## Protein content of Ixodes ricinus egg clutches from control dsRNA-injected females

Adult female castor bean ticks (Ixodes ricinus) were injected with double-stranded RNA against GFP, a control for RNA interference that targets no tick gene. They were then fed on guinea pigs until engorged and allowed to lay eggs. Whole egg clutches were collected about two weeks after egg laying began and homogenized for label-free proteomics.

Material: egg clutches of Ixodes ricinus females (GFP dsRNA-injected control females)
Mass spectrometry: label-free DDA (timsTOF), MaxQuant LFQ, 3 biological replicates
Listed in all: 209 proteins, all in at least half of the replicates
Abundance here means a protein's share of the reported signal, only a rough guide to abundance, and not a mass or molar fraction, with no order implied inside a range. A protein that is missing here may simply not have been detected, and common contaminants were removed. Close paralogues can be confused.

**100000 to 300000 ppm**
A0A147BKD0 (Putative vitellogenin 2).

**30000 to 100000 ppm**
A0A131Y2U7 (Putative microplusin-like antimicrobial); A0A131Y5D8 (Putative serine protease inhibitor); A0A6B0V2R9 (Putative kunitz); IricT00003413-PA; V5GGW5 (Putative antimicrobial peptide microplusin); V5H5D1 (Putative secreted protein); V5IDG7 (Putative tick til 3).

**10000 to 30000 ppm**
A0A090XAL2 (Putative microplusin preprotein); A0A0K8R322 (Putative secreted protein); A0A0K8RIE5 (Putative til domain protein); A0A0K8RLN9 (Putative secreted protein); A0A0K8RN57 (Putative til domain protein); A0A131Y6K8 (Putative secreted cysteine rich protein); A0A131Y9U7 (Putative secreted salivary peptide); A0A147BW05 (Putative salivary kunitz domain protein); V5I4Z6 (Putative antimicrobial peptide microplusin).

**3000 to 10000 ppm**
A0A090XC30 (Putative antimicrobial peptide microplusin); A0A0K8R2V9 (Single domain-containing protein); A0A0K8R3E7 (Putative myosin essential light chain ef-hand protein superfamily); A0A0K8R9C4 (Putative two thyropin domains protein); A0A0K8RHC8 (Superoxide dismutase); A0A0K8RHD9 (PA107); A0A0K8RHH1 (Putative grp-3 498 glycine rich family); A0A0K8RHK5 (Putative calmodulin); A0A0K8RHV4 (Putative microplusin).
A0A0K8RIY6 (Putative ciboulot); A0A0K8RNV1 (Putative til domain protein); A0A131Y3G1 (Antimicrobial peptide microplusin); A0A131Y6F4 (Putative antimicrobial peptide microplusin); A0A131Y974 (Putative regulatory subunit of protein phosphatase 1 ppz1p and subunit of ppcdc); A0A131YBS6 (Putative myosin alkali light chain protein); A0A147BV67 (Putative glycine rich protein); A0A6B0VEP9 (Putative saposin); V5GJA7 (Putative midgut cysteine proteinase 2).
V5GY57 (Putative antimicrobial peptide microplusin); V5H559 (Putative secreted protein); V5H6Z5 (Putative salivary lipocalin); V5HCT7 (Putative grp-3 498 glycine rich family); V5HIV1 (Putative reticulocalbin calumenin dna supercoiling factor); V5HM32 (Putative secreted protein); V5HQC3 (Putative myosin regulatory light chain ef-hand protein superfamily); V5HS41 (Putative tropomyosin); V5I1U0 (EF-hand domain-containing protein).
V5I1U7 (Putative tropomyosin); V5IFC3 (Putative microtubule associated complex); V5IID6 (Putative secreted protein).

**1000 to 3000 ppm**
A0A090X7X3 (Putative secreted salivary gland peptide); A0A090X937 (Putative microplusin preprotein); A0A090XDU2 (Putative antimicrobial peptide microplusin); A0A0K8R459 (Uncharacterized protein); A0A0K8R6Q5 (Putative muscle lim protein isoform a isoform); A0A0K8R7E5 (Putative dna replication factor/protein phosphatase inhibitor set/spr-2); A0A0K8R9F2 (Translationally-controlled tumor protein homolog); A0A0K8R9H1 (Putative heat shock cognate 70 isoform 1); A0A0K8RCA3 (Putative salivary kunitz domain protein); A0A0K8RDY9 (Putative cathepsin b); A0A0K8RGA7 (Putative dorsal switch protein 1).
A0A0K8RHS7 (Putative microplusin); A0A0K8RHY9 (40S ribosomal protein S12); A0A0K8RIX4 (Catalase); A0A0K8RJT0 (Putative microplusin); A0A0K8RMV5 (Putative rna-binding protein musashi/mrna cleavage and polyadenylation factor i complex); A0A0K8RQE7 (Alpha-mannosidase); A0A131XNW7 (Single domain-containing protein); A0A131XWC4 (Clathrin light chain); A0A147BC97 (Putative secreted protein); A0A147BCJ1 (Putative glycine rich protein); A0A147BG64 (Secreted protein).
A0A147BGT1 (Putative cell wall surface anchor family protein); A0A147BRC8 (Prokineticin domain-containing protein); A0A6B0UF47 (Putative 8.9 kDa protein); A0A6B0UTF6 (Putative microplusin); A0A6B0UZE4 (Putative lipocal-1 1); A0A6B0V882 (Putative secreted protein); A0A6B0V8R0 (Putative squid); GAPDH (Glyceraldehyde-3-phosphate dehydrogenase); Q2XQV3 (Ricinusin); V5GEI8 (Putative lipocal-1 1); V5GHJ0 (Putative chitin binding peritrophin-a domain protein).
V5GJN1 (Putative vitellogenin-2); V5GZA5 (60S acidic ribosomal protein P2); V5GZX2 (Putative his-rich 5); V5H0H2 (Putative grp-3 322 glycine rich family); V5H845 (Putative cuticular protein 20); V5HF90 (Putative alternative splicing factor); V5HJY1 (Putative troponin t skeletal muscle); V5HNL3 (Microtubule-associated protein Jupiter); V5HQ82 (Putative tho complex subunit 4); V5HSZ6 (Putative chitin binding peritrophin-a domain protein); V5HYP3 (Putative lipocal-1 1).
V5HZT0 (Putative 60s acidic ribosomal protein p1); V5IEY6 (Putative erythrocyte membrane protein 1); V5II49 (Putative cytochrome c oxidase subunit vib isoform 1); V5IK07 (Putative serine/arginine-rich splicing factor 2a).

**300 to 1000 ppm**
A0A090X7E6 (Putative vitellogenin-b); A0A090X7T9 (Putative splicing factor arginine/serine-rich 13a danio rerio zgc65772 protein danio rerio); A0A090X7U9 (Putative selenoprotein p); A0A090XEY9 (Transposable element P transposase/THAP9 conserved domain-containing protein); A0A0K8R2M6 (Putative peritrophin a); A0A0K8R3S4 (Protein disulfide-isomerase); A0A0K8R6V0 (Putative nucleic acid-binding protein); A0A0K8R7L2 (Putative copper chaperone atox1 aedes aegypti copper chaperone atox1).
A0A0K8R8C9 (Cytochrome b-c1 complex subunit 6); A0A0K8R9I0 (Putative atp synthase h+ transporting mitochondrial f1 complex delta subunit); A0A0K8RBZ0 (Putative secreted protein); A0A0K8RE68 (Putative acyl-coa-binding protein); A0A0K8REA0 (Putative cathepsin l-like cysteine proteinase b); A0A0K8REE3 (Putative salivary kunitz domain protein); A0A0K8RIJ1 (Histone H2A); A0A0K8RIT3 (Putative atpase inhibitor).
A0A0K8RIZ7 (Putative 8.9 kDa protein); A0A0K8RN83 (Calreticulin); A0A0K8RNP8 (Putative splicing factor sc35); A0A0K8RRK3 (Putative prosaposin); A0A131XM78 (Uncharacterized protein); A0A131XTV8 (Putative apolipophorins-like protein); A0A131XW16 (Putative golgin subfamily protein); A0A131XZF7 (peptidylprolyl isomerase).
A0A131Y8L3 (Putative chymotrypsin inhibitor); A0A147BBV4 (Putative mucin-2); A0A147BBX3 (Putative nidogen); A0A147BFQ3 (Putative glycine-rich cell wall structural protein); A0A147BVC4 (Putative cuticular protein analogous to peritrophins 3-e); A0A1C8FEE7 (Ixominogen); A0A6B0UEU2 (Putative bpti/kunitz family of serine protease inhibitor); A0A6B0UI29 (Uncharacterized protein).
A0A6B0ULW0 (Putative secreted protein); A0A6B0V225 (Putative low-density lipoprotein receptor); A0A6B0V4T3 (Putative tropomyosin); A0A6B0V6B7 (Putative tropomyosin); A0A6B0VC84 (Putative plasminogen activator inhibitor 1 rna-binding protein); A0A6B0VF52 (C3 complement component 2); A0A6B0VGB3 (Putative k-similarity type rna binding protein); A8D0K2 (Dipeptidyl peptidase 1).
B9UNL7 (Ferritin); ppiA (Peptidyl-prolyl cis-trans isomerase); V5GPE3 (Putative secreted protein); V5GR52 (Uncharacterized protein); V5H0G4 (Putative ml domain protein); V5H340 (Putative vitellogenin-1); V5H3B6 (Putative reticulocalbin calumenin dna supercoiling factor); V5H3E8 (Putative granulin).
V5H924 (Mialostatin); V5H9X6 (Uncharacterized protein); V5HAY7 (Putative serine protease-like protein); V5HAZ7 (Putative kazal-type serine protease inhibitor domain protein); V5HGY8 (Putative alpha crystallins); V5HHU8 (Uncharacterized protein); V5HII5 (Putative lipocal-1 1 lipocalin); V5HLL1 (Putative actin cytoskeleton-regulatory complex protein pan1).
V5HLM8 (Putative cuticular protein analogous to peritrophins 3-a2); V5HPP9 (Putative alternative splicing factor); V5HSE5 (Uncharacterized protein); V5HSY3 (Putative lipocal-1 1 lipocalin); V5HU04 (Putative safb-like transcription modulator); V5I4B8 (Putative myosin heavy chain muscle-like protein); V5IC75 (Putative reticulocalbin calumenin dna supercoiling factor); V5ICC8 (beta-N-acetylhexosaminidase).
V5IF01 (Putative secreted protein); V5IGM5 (Putative tick cistatins 1).

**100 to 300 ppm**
A0A090X7H6 (Putative ubiquitin-associated protein); A0A090XDF4 (Putative glycine-rich secreted protein 95); A0A090XDX7 (Putative vitellogenin); A0A0K8R2W1 (Putative phosphatidylethanolamine-binding protein 1); A0A0K8R7S4 (Putative troponin i); A0A0K8R7T4 (Putative alternative splicing factor srp55/b52/srp75 rrm superfamily); A0A0K8R849 (Mitochondrial import inner membrane translocase subunit); A0A0K8RAE0 (Putative flavonol reductase/cinnamoyl-coa reductase); A0A0K8RAF0 (Putative membrane protein); A0A0K8RB29 (ATP synthase subunit d, mitochondrial); A0A0K8RC10 (Putative myotrophin and similar); A0A0K8RFC9 (ATP synthase-coupling factor 6, mitochondrial); A0A0K8RGW6 (Putative ml domain protein); A0A0K8RI59 (Eukaryotic translation initiation factor 5A).
A0A0K8RIL4 (Putative huntingtin-interacting protein); A0A0K8RK42 (Putative ciboulot); A0A0K8RMQ6 (Putative gamma-interferon inducible lysosomal thiol reductase); A0A0K8RPW2 (Putative glycine rich protein); A0A131XZU4 (Putative rna-binding protein musashi); A0A131Y1M2 (peptidylprolyl isomerase); A0A131Y497 (Putative rna polymerase sigma factor); A0A131Y681 (Putative casein kinase substrate phosphoprotein pp28); A0A131YC21 (Calponin); A0A147BWQ9 (Putative glycine proline-rich secreted proteinglycine proline-rich secreted protein); A0A6B0USY6 (Putative conserved secreted protein); A0A6B0VBK3 (Carboxypeptidase Q); A0A6B0VFW3 (Putative vitellogenin); V5GL09 (beta-N-acetylhexosaminidase).
V5H2D9 (Putative calcium ion binding protein); V5H503 (arginine kinase); V5HC09 (Protein CDV3 homolog); V5HKQ1 (Putative glycosyl hydrolase family 38); V5HPF7 (Putative cytochrome c oxidase polyprotein vb); V5I066 (Putative heteroproteinous nuclear ribonucleoprotein u-like 1); V5I2L8 (Putative microtubule associated complex); V5IBE4 (Putative secreted protein); V5IFF9 (Putative nucleolar protein 58); V5IHW2 (Peptidyl-prolyl cis-trans isomerase); V5IJZ2 (Uncharacterized protein).

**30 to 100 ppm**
A0A0K8R3P7 (Glucose-6-phosphate isomerase); A0A0K8R5J2 (Putative dna-bridging protein baf); A0A131Y2C4 (Putative molecular chaperone grp78/bip/kar2 hsp70 superfamily protein); A0A147BUZ7 (Putative microtubule-associated protein futsch); V5H1C5 (Putative mediator of rna polymerase ii transcription subunit 26); V5HI77 (Polypeptide N-acetylgalactosaminyltransferase); V5HXT3 (Putative cuticle protein 64); V5IBQ3 (Metalloendopeptidase).
V5IH17 (Putative cuticular protein 21).

Vitellogenin, the yolk precursor that females load into eggs, heads the list, alongside Kunitz- and TIL-domain protease inhibitors and many microplusin-type antimicrobial peptides, which are likely maternal defences packed into the egg. Small proteins dominate the list. Labels such as 'salivary' or 'midgut' come from transcriptome annotation and do not mean these proteins were made in those organs.